Yersinia pestis Glutamate dehydrogenase (gdhA)

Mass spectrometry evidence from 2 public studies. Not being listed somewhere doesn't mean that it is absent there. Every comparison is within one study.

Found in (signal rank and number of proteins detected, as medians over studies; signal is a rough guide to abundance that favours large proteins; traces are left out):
cultured cells | rank 270 of 1600 (1 study)
flea proventriculus (Yersinia pestis with Xenopsylla cheopis) | rank 270 of 1300 (1 study)

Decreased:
hdfR deletion vs wild type, grown at 21 °C [Yersinia pestis KIM10+ grown in LB broth at 21 °C to mid-exponential phase]: 1.5x (n=5)